Title: Pseudomonas putida KT2440 isoprenol-producing strain: CRISPRi knockdown of PP_0751 and PP_4192 versus control strain

Isoprenol-producing Pseudomonas putida KT2440 was fitted with a CRISPR interference guide array, in which dead Cas9 represses transcription of targeted genes and often of downstream genes in the same operon. This strain targets PP_0751, encoding malate:quinone oxidoreductase (mqo1), and PP_4192, encoding the membrane anchor subunit SdhD of succinate dehydrogenase. It is compared with the control strain of the same screening round.

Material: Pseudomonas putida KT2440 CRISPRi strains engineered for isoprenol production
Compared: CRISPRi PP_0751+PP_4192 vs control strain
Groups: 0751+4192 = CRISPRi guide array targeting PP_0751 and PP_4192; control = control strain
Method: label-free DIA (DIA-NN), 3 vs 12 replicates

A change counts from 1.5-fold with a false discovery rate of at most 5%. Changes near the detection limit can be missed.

Of 1864 proteins compared, 43 were higher and 103 lower in “0751+4192” than in “control”.

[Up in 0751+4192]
{"gene": "PP_1157", "description": "Acetolactate synthase", "factor": "4.5-fold", "replicates_agreeing": "3/3", "q": "8e-11"}
{"gene": "PP_2125", "description": "Probable lipid kinase YegS-like", "factor": "4.2-fold", "replicates_agreeing": "3/3", "q": 0.01}
{"gene": "sad-II", "description": "NAD+-dependent succinate semialdehyde dehydrogenase", "factor": "4.2-fold", "replicates_agreeing": "3/3", "q": 0.01}
{"gene": "PP_0168", "description": "Surface adhesion protein", "factor": "3.6-fold", "replicates_agreeing": "3/3", "q": 0.001}
{"gene": "PP_2233", "description": "Hydrolase, isochorismatase family", "factor": "2.8-fold", "replicates_agreeing": "3/3", "q": "2e-05"}
{"gene": "phnW", "description": "2-aminoethylphosphonate--pyruvate transaminase", "factor": "2.7-fold", "replicates_agreeing": "3/3", "q": 0.02}
{"gene": "livF-II", "description": "High-affinity branched-chain amino acid transport ATP-binding protein", "factor": "2.6-fold", "replicates_agreeing": "3/3", "q": 0.03}
{"gene": "quiP", "description": "Acyl-homoserine lactone acylase QuiP", "factor": "2.6-fold", "replicates_agreeing": "3/3", "q": 0.02}
{"gene": "PP_3441", "description": "BioF2-like acetyltransferase domain-containing protein", "factor": "2.5-fold", "replicates_agreeing": "3/3", "q": 0.01}
{"gene": "PP_4707", "description": "OsmY-related protein", "factor": "2.4-fold", "replicates_agreeing": "3/3", "q": 0.004}
{"gene": "mqo2", "description": "Probable malate:quinone oxidoreductase 2", "factor": "2.3-fold", "replicates_agreeing": "3/3", "q": "6e-07"}
{"gene": "PP_1502", "description": "OmpA family protein", "factor": "2.3-fold", "replicates_agreeing": "3/3", "q": "4e-06"}
{"gene": "PP_4554", "description": "Activator of Hsp90 ATPase homologue 1-like C-terminal domain-containing protein", "factor": "2.3-fold", "replicates_agreeing": "3/3", "q": 0.01}
{"gene": "PP_0544", "description": "Arginine/agmatine antiporter", "factor": "2.3-fold", "replicates_agreeing": "3/3", "q": 0.02}
{"gene": "gstA", "description": "Protein GstA", "factor": "2.3-fold", "replicates_agreeing": "3/3", "q": 0.04}
{"gene": "PP_1503", "description": "DUF4398 domain-containing protein", "factor": "2.2-fold", "replicates_agreeing": "3/3", "q": "8e-05"}
{"gene": "PP_0416", "description": "Phosphoglycolate phosphatase", "factor": "2.2-fold", "replicates_agreeing": "3/3", "q": 0.03}
{"gene": "murB", "description": "UDP-N-acetylenolpyruvoylglucosamine reductase", "factor": "2.1-fold", "replicates_agreeing": "3/3", "q": 0.02}
{"gene": "PP_1246", "description": "Uncharacterized protein", "factor": "2.1-fold", "replicates_agreeing": "3/3", "q": 0.05}
{"gene": "paxB", "description": "Toxin secretion ATP-binding protein", "factor": "2-fold", "replicates_agreeing": "3/3", "q": 0.0001}
{"gene": "eutC", "description": "Ethanolamine ammonia-lyase small subunit", "factor": "2-fold", "replicates_agreeing": "3/3", "q": 0.03}
{"gene": "PP_3316", "description": "Chaperone-associated ATPase", "factor": "2-fold", "replicates_agreeing": "3/3", "q": 0.008}
{"gene": "PP_0287", "description": "AsmA domain-containing protein", "factor": "1.9-fold", "replicates_agreeing": "3/3", "q": 0.02}
{"gene": "tolC", "description": "Agglutination protein", "factor": "1.9-fold", "replicates_agreeing": "3/3", "q": "1e-05"}
{"gene": "pycA", "description": "Pyruvate carboxylase subunit A", "factor": "1.9-fold", "replicates_agreeing": "3/3", "q": "8e-06"}
{"gene": "PP_1842", "description": "Glutamine amidotransferase, class I", "factor": "1.9-fold", "replicates_agreeing": "3/3", "q": 0.03}
{"gene": "nudJ", "description": "Phosphatase NudJ", "factor": "1.9-fold", "replicates_agreeing": "3/3", "q": 0.02}
{"gene": "davD", "description": "Glutarate-semialdehyde dehydrogenase", "factor": "1.8-fold", "replicates_agreeing": "3/3", "q": "3e-09"}
{"gene": "pycB", "description": "Pyruvate carboxylase subunit B", "factor": "1.8-fold", "replicates_agreeing": "3/3", "q": "8e-06"}
{"gene": "oprH", "description": "Outer membrane protein H1", "factor": "1.8-fold", "replicates_agreeing": "3/3", "q": 0.0003}
{"gene": "eutB", "description": "Ethanolamine ammonia-lyase large subunit", "factor": "1.8-fold", "replicates_agreeing": "3/3", "q": 0.05}
{"gene": "PP_0166", "description": "Membrane fusion protein (MFP) family protein", "factor": "1.7-fold", "replicates_agreeing": "3/3", "q": 0.01}
{"gene": "osmC", "description": "Stress-induced peroxiredoxin, lipoyl-dependent peroxidase", "factor": "1.7-fold", "replicates_agreeing": "3/3", "q": 0.02}
{"gene": "glmS", "description": "Glutamine--fructose-6-phosphate aminotransferase [isomerizing]", "factor": "1.7-fold", "replicates_agreeing": "3/3", "q": 0.05}
{"gene": "pcaR", "description": "Transcription regulatory protein (Pca regulon)", "factor": "1.7-fold", "replicates_agreeing": "3/3", "q": 0.002}
{"gene": "spuH", "description": "Spermidine/putrescine ABC transporter-permease subunit", "factor": "1.6-fold", "replicates_agreeing": "3/3", "q": 0.02}
{"gene": "cbcX", "description": "Choline / betaine / carnitine ABC transporter-substrate binding protein", "factor": "1.6-fold", "replicates_agreeing": "3/3", "q": 0.03}
{"gene": "tyrB", "description": "Aminotransferase", "factor": "1.6-fold", "replicates_agreeing": "3/3", "q": "9e-08"}
{"gene": "speC", "description": "ornithine decarboxylase", "factor": "1.5-fold", "replicates_agreeing": "3/3", "q": 0.0001}
{"gene": "PP_0897", "description": "Fumarate hydratase class I", "factor": "1.5-fold", "replicates_agreeing": "3/3", "q": "1e-08"}
{"gene": "PP_0763", "description": "Medium-chain-fatty-acid CoA ligase", "factor": "1.5-fold", "replicates_agreeing": "3/3", "q": 0.0002}
{"gene": "petA", "description": "Ubiquinol-cytochrome c reductase iron-sulfur subunit", "factor": "1.5-fold", "replicates_agreeing": "3/3", "q": 0.004}
{"gene": "idh", "description": "Isocitrate dehydrogenase", "factor": "1.5-fold", "replicates_agreeing": "3/3", "q": "1e-07"}

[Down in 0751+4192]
{"gene_name": "aldB-II", "name": "Aldehyde dehydrogenase", "factor": "20-fold", "replicates_agreeing": "3/3", "q": "9e-08"}
{"gene_name": "fpvA", "name": "Outer membrane ferripyoverdine receptor FpvA, TonB-dependent", "factor": "9.1-fold", "replicates_agreeing": "2/2", "q": 0.004}
{"gene_name": "pedE", "name": "Quinoprotein alcohol dehydrogenase PedE", "factor": "7.7-fold", "replicates_agreeing": "3/3", "q": "9e-05"}
{"gene_name": "PP_3491", "name": "3-hydroxyisobutyryl-CoA hydrolase", "factor": "6.4-fold", "replicates_agreeing": "3/3", "q": "5e-05"}
{"gene_name": "emrA", "name": "Multidrug efflux transport system-membrane fusion protein", "factor": "6.4-fold", "replicates_agreeing": "3/3", "q": "5e-06"}
{"gene_name": "bkdAB", "name": "Branched-chain alpha-keto acid dehydrogenase complex, beta subunit", "factor": "5.8-fold", "replicates_agreeing": "3/3", "q": 0.0004}
{"gene_name": "dadX", "name": "Alanine racemase, catabolic", "factor": "5.7-fold", "replicates_agreeing": "3/3", "q": 0.004}
{"gene_name": "mmsB", "name": "3-hydroxyisobutyrate dehydrogenase", "factor": "5.1-fold", "replicates_agreeing": "3/3", "q": "4e-08"}
{"gene_name": "aceA", "name": "Isocitrate lyase", "factor": "5-fold", "replicates_agreeing": "3/3", "q": "9e-06"}
{"gene_name": "PP_0375", "name": "Prolyl oligopeptidase family protein", "factor": "5-fold", "replicates_agreeing": "2/2", "q": "9e-05"}
{"gene_name": "crp", "name": "DNA-binding transcriptional dual regulator", "factor": "4.8-fold", "replicates_agreeing": "2/2", "q": 0.01}
{"gene_name": "mqo1", "name": "Probable malate:quinone oxidoreductase 1", "factor": "4.7-fold", "replicates_agreeing": "3/3", "q": "8e-10"}
{"gene_name": "dadA2", "name": "D-amino acid dehydrogenase 2", "factor": "4.6-fold", "replicates_agreeing": "3/3", "q": "6e-06"}
{"gene_name": "gcvP1", "name": "Glycine dehydrogenase (decarboxylating) 1", "factor": "4.6-fold", "replicates_agreeing": "3/3", "q": "3e-05"}
{"gene_name": "nicB", "name": "Nicotinate dehydrogenase subunit B", "factor": "4.3-fold", "replicates_agreeing": "3/3", "q": "2e-05"}
{"gene_name": "pqqB", "name": "Coenzyme PQQ synthesis protein B", "factor": "4.1-fold", "replicates_agreeing": "3/3", "q": "5e-08"}
{"gene_name": "PP_4018", "name": "Acetyltransferase, GNAT family", "factor": "4-fold", "replicates_agreeing": "3/3", "q": 0.004}
{"gene_name": "pqqC", "name": "Pyrroloquinoline-quinone synthase", "factor": "3.9-fold", "replicates_agreeing": "3/3", "q": "8e-09"}
{"gene_name": "rbsB", "name": "Ribose ABC transporter, periplasmic ribose-binding subunit", "factor": "3.8-fold", "replicates_agreeing": "3/3", "q": 0.002}
{"gene_name": "pqqE", "name": "PqqA peptide cyclase", "factor": "3.7-fold", "replicates_agreeing": "2/2", "q": "2e-05"}
{"gene_name": "mmsA-II", "name": "methylmalonate-semialdehyde dehydrogenase (CoA acylating)", "factor": "3.7-fold", "replicates_agreeing": "3/3", "q": "9e-08"}
{"gene_name": "PP_0203", "name": "Dipeptidase", "factor": "3.4-fold", "replicates_agreeing": "3/3", "q": 0.01}
{"gene_name": "rfbC", "name": "dTDP-4-dehydrorhamnose 3,5-epimerase", "factor": "3.4-fold", "replicates_agreeing": "2/2", "q": 0.02}
{"gene_name": "sdhD", "name": "Succinate dehydrogenase hydrophobic membrane anchor subunit", "factor": "3.2-fold", "replicates_agreeing": "3/3", "q": "1e-09"}
{"gene_name": "gltR-II", "name": "DNA-binding response regulator", "factor": "3.2-fold", "replicates_agreeing": "3/3", "q": 0.0002}
{"gene_name": "PP_3155", "name": "Outer membrane ferric siderophore receptor", "factor": "3.2-fold", "replicates_agreeing": "3/3", "q": 0.03}
{"gene_name": "hmgB", "name": "fumarylacetoacetase", "factor": "3.2-fold", "replicates_agreeing": "3/3", "q": "3e-05"}
{"gene_name": "sdhC", "name": "Succinate dehydrogenase cytochrome b556 subunit", "factor": "2.9-fold", "replicates_agreeing": "3/3", "q": 0.0005}
{"gene_name": "gapA", "name": "Glyceraldehyde-3-phosphate dehydrogenase", "factor": "2.9-fold", "replicates_agreeing": "3/3", "q": "6e-10"}
{"gene_name": "PP_5458", "name": "Secreted protein", "factor": "2.9-fold", "replicates_agreeing": "3/3", "q": 0.05}
{"gene_name": "kguE", "name": "Epimerase", "factor": "2.9-fold", "replicates_agreeing": "3/3", "q": "3e-06"}
{"gene_name": "capB", "name": "Cold shock protein CapB", "factor": "2.8-fold", "replicates_agreeing": "3/3", "q": 0.0006}
{"gene_name": "oprB-I", "name": "Carbohydrate-selective porin", "factor": "2.7-fold", "replicates_agreeing": "3/3", "q": "9e-08"}
{"gene_name": "sdhB", "name": "Succinate dehydrogenase iron-sulfur subunit", "factor": "2.7-fold", "replicates_agreeing": "3/3", "q": "3e-10"}
{"gene_name": "sucA", "name": "oxoglutarate dehydrogenase (succinyl-transferring)", "factor": "2.6-fold", "replicates_agreeing": "3/3", "q": "6e-10"}
{"gene_name": "lpdG", "name": "Dihydrolipoyl dehydrogenase", "factor": "2.6-fold", "replicates_agreeing": "3/3", "q": "8e-10"}
{"gene_name": "sucB", "name": "Dihydrolipoyllysine-residue succinyltransferase component of 2-oxoglutarate dehydrogenase complex", "factor": "2.5-fold", "replicates_agreeing": "3/3", "q": "2e-11"}
{"gene_name": "PP_2182", "name": "ProQ/FinO domain-containing protein", "factor": "2.5-fold", "replicates_agreeing": "3/3", "q": 0.0002}
{"gene_name": "PP_0596", "name": "Omega-amino acid--pyruvate aminotransferase", "factor": "2.5-fold", "replicates_agreeing": "3/3", "q": 0.0003}
{"gene_name": "hmgC", "name": "Maleylacetoacetate isomerase", "factor": "2.4-fold", "replicates_agreeing": "3/3", "q": 0.0003}
{"gene_name": "sdhA", "name": "Succinate dehydrogenase flavoprotein subunit", "factor": "2.4-fold", "replicates_agreeing": "3/3", "q": "2e-09"}
{"gene_name": "ndh", "name": "NADH dehydrogenase", "factor": "2.4-fold", "replicates_agreeing": "3/3", "q": 0.02}
{"gene_name": "deaD", "name": "ATP-dependent RNA helicase DeaD", "factor": "2.4-fold", "replicates_agreeing": "3/3", "q": "1e-05"}
{"gene_name": "PP_5700", "name": "Ribosomal subunit interface protein", "factor": "2.4-fold", "replicates_agreeing": "3/3", "q": 0.04}
{"gene_name": "PP_5378", "name": "Metal-binding protein", "factor": "2.3-fold", "replicates_agreeing": "3/3", "q": 0.05}
{"gene_name": "gtsC", "name": "Mannose/glucose ABC transporter, permease protein", "factor": "2.3-fold", "replicates_agreeing": "3/3", "q": 0.009}
{"gene_name": "glpK", "name": "Glycerol kinase", "factor": "2.3-fold", "replicates_agreeing": "3/3", "q": "1e-06"}
{"gene_name": "ptxS", "name": "HTH-type transcriptional regulator PtxS", "factor": "2.3-fold", "replicates_agreeing": "3/3", "q": "9e-05"}
{"gene_name": "prpF", "name": "Aconitate isomerase", "factor": "2.2-fold", "replicates_agreeing": "3/3", "q": "2e-05"}
{"gene_name": "PP_2308", "name": "Acyl-CoA thioesterase II", "factor": "2.2-fold", "replicates_agreeing": "3/3", "q": 0.01}
{"gene_name": "nspC", "name": "Carboxynorspermidine/carboxyspermidine decarboxylase", "factor": "2.2-fold", "replicates_agreeing": "3/3", "q": "2e-05"}
{"gene_name": "mmsA-I", "name": "methylmalonate-semialdehyde dehydrogenase (CoA acylating)", "factor": "2.1-fold", "replicates_agreeing": "3/3", "q": 0.0001}
{"gene_name": "gntT", "name": "D-gluconate transporter", "factor": "2.1-fold", "replicates_agreeing": "3/3", "q": 0.004}
{"gene_name": "ptxD", "name": "Phosphonate dehydrogenase", "factor": "2.1-fold", "replicates_agreeing": "3/3", "q": "4e-05"}
{"gene_name": "ibpA", "name": "Small heat shock protein IbpA", "factor": "2.1-fold", "replicates_agreeing": "3/3", "q": "8e-06"}
{"gene_name": "PP_4017", "name": "JmjC domain-containing protein", "factor": "2-fold", "replicates_agreeing": "3/3", "q": 0.009}
{"gene_name": "hpd", "name": "4-hydroxyphenylpyruvate dioxygenase", "factor": "2-fold", "replicates_agreeing": "3/3", "q": "3e-07"}
{"gene_name": "kguK", "name": "2-ketogluconokinase", "factor": "2-fold", "replicates_agreeing": "3/3", "q": "8e-05"}
{"gene_name": "fruK", "name": "Phosphofructokinase", "factor": "2-fold", "replicates_agreeing": "3/3", "q": 0.01}
{"gene_name": "ydiJ", "name": "D-2-hydroxyglutarate dehydrogenase", "factor": "2-fold", "replicates_agreeing": "3/3", "q": 0.02}
{"gene_name": "bktB", "name": "Beta-ketothiolase BktB", "factor": "2-fold", "replicates_agreeing": "3/3", "q": 0.0005}
{"gene_name": "gtsD", "name": "Mannose/glucose ABC transporter-ATP binding subunit", "factor": "1.9-fold", "replicates_agreeing": "3/3", "q": "2e-05"}
{"gene_name": "ahpC", "name": "Alkyl hydroperoxide reductase C", "factor": "1.9-fold", "replicates_agreeing": "3/3", "q": 0.0001}
{"gene_name": "PP_1056", "name": "Iron-chelator utilization protein", "factor": "1.8-fold", "replicates_agreeing": "3/3", "q": 0.01}
{"gene_name": "gtsB", "name": "Mannose/glucose ABC transporter, permease protein", "factor": "1.8-fold", "replicates_agreeing": "3/3", "q": 0.0005}
{"gene_name": "gdhA", "name": "Glutamate dehydrogenase", "factor": "1.8-fold", "replicates_agreeing": "3/3", "q": 0.003}
{"gene_name": "PP_0088", "name": "Alkanal monooxygenase", "factor": "1.8-fold", "replicates_agreeing": "3/3", "q": 0.0009}
{"gene_name": "PP_2223", "name": "Uncharacterized protein", "factor": "1.8-fold", "replicates_agreeing": "3/3", "q": 0.005}
{"gene_name": "gtsA", "name": "Mannose/glucose ABC transporter, glucose-binding periplasmic protein", "factor": "1.8-fold", "replicates_agreeing": "3/3", "q": "3e-08"}
{"gene_name": "gnuK", "name": "Gluconokinase", "factor": "1.8-fold", "replicates_agreeing": "3/3", "q": 0.003}
{"gene_name": "livF-I", "name": "High-affinity branched-chain amino acid transport ATP-binding protein", "factor": "1.8-fold", "replicates_agreeing": "3/3", "q": 0.01}
{"gene_name": "adk", "name": "Adenylate kinase", "factor": "1.7-fold", "replicates_agreeing": "3/3", "q": "7e-07"}
{"gene_name": "ilvC", "name": "Ketol-acid reductoisomerase (NADP(+))", "factor": "1.7-fold", "replicates_agreeing": "3/3", "q": "7e-08"}
{"gene_name": "prpC", "name": "Citrate synthase", "factor": "1.7-fold", "replicates_agreeing": "3/3", "q": 0.0004}
{"gene_name": "aotP", "name": "Arginine/ornithine transport ATP-binding protein AotP", "factor": "1.7-fold", "replicates_agreeing": "3/3", "q": 0.02}
{"gene_name": "rluB", "name": "Pseudouridine synthase", "factor": "1.7-fold", "replicates_agreeing": "3/3", "q": 0.0007}
{"gene_name": "uup", "name": "ATP-binding protein Uup", "factor": "1.7-fold", "replicates_agreeing": "3/3", "q": 0.0002}
{"gene_name": "thiI", "name": "tRNA sulfurtransferase", "factor": "1.6-fold", "replicates_agreeing": "3/3", "q": 0.005}
{"gene_name": "prpB", "name": "2-methylisocitrate lyase", "factor": "1.6-fold", "replicates_agreeing": "3/3", "q": "2e-06"}
{"gene_name": "PP_0913", "name": "Imelysin-like domain-containing protein", "factor": "1.6-fold", "replicates_agreeing": "3/3", "q": 0.005}
{"gene_name": "acnA-II", "name": "aconitate hydratase", "factor": "1.6-fold", "replicates_agreeing": "3/3", "q": 0.0001}
{"gene_name": "cspD", "name": "Cold shock-like protein CspD", "factor": "1.6-fold", "replicates_agreeing": "3/3", "q": 0.01}
{"gene_name": "ilvI", "name": "Acetolactate synthase", "factor": "1.6-fold", "replicates_agreeing": "3/3", "q": "1e-05"}
{"gene_name": "sucC", "name": "Succinate--CoA ligase [ADP-forming] subunit beta", "factor": "1.6-fold", "replicates_agreeing": "3/3", "q": "2e-07"}
{"gene_name": "obg", "name": "GTPase Obg", "factor": "1.6-fold", "replicates_agreeing": "3/3", "q": "2e-05"}
{"gene_name": "fliM", "name": "Flagellar motor switch protein FliM", "factor": "1.6-fold", "replicates_agreeing": "3/3", "q": 0.02}
{"gene_name": "PP_1272", "name": "Multidrug efflux MFS membrane fusion protein", "factor": "1.6-fold", "replicates_agreeing": "3/3", "q": 0.02}
{"gene_name": "rplX", "name": "Large ribosomal subunit protein uL24", "factor": "1.6-fold", "replicates_agreeing": "3/3", "q": 0.002}
{"gene_name": "rsmG", "name": "Ribosomal RNA small subunit methyltransferase G", "factor": "1.6-fold", "replicates_agreeing": "3/3", "q": 0.003}
{"gene_name": "rpmG", "name": "Large ribosomal subunit protein bL33", "factor": "1.6-fold", "replicates_agreeing": "3/3", "q": 0.01}
{"gene_name": "rplY", "name": "Large ribosomal subunit protein bL25", "factor": "1.5-fold", "replicates_agreeing": "3/3", "q": 0.01}
{"gene_name": "rpmF", "name": "Large ribosomal subunit protein bL32", "factor": "1.5-fold", "replicates_agreeing": "3/3", "q": 0.02}
{"gene_name": "oprQ", "name": "Outer-membrane porin D", "factor": "1.5-fold", "replicates_agreeing": "3/3", "q": "1e-07"}
{"gene_name": "aldB-I", "name": "Aldehyde dehydrogenase", "factor": "1.5-fold", "replicates_agreeing": "3/3", "q": 0.01}
{"gene_name": "zwfA", "name": "Glucose-6-phosphate 1-dehydrogenase", "factor": "1.5-fold", "replicates_agreeing": "3/3", "q": "4e-07"}

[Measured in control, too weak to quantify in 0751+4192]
{"gene_name": "PP_1399", "description": "Heme utilization protein", "replicates_detected": "12/12"}
{"gene_name": "PP_2662", "description": "Porin domain-containing protein", "replicates_detected": "11/12"}
{"gene_name": "PP_2668", "description": "ABC efflux transporter, ATP-binding protein", "replicates_detected": "12/12"}
{"gene_name": "agmR", "description": "Glycerol metabolism activator", "replicates_detected": "11/12"}
{"gene_name": "PP_2666", "description": "Rhodanese domain-containing protein", "replicates_detected": "12/12"}
{"gene_name": "opdH", "description": "Tricarboxylate-specific outer membrane porin", "replicates_detected": "11/12"}
{"gene_name": "PP_2678", "description": "Hydrolase", "replicates_detected": "10/12"}
{"gene_name": "hmgA", "description": "Homogentisate 1,2-dioxygenase", "replicates_detected": "11/12"}

The succinate dehydrogenase membrane subunits sdhD and sdhC fall about threefold, and mqo1 falls nearly fivefold, matching the guides. Isocitrate lyase, branched-chain amino acid catabolism enzymes (bkdAB, mmsA-II, mmsB, PP_3491) and the alcohol-oxidation enzymes aldB-II and pedE are reduced. Acetolactate synthase, succinate semialdehyde dehydrogenase and pyruvate carboxylase are higher.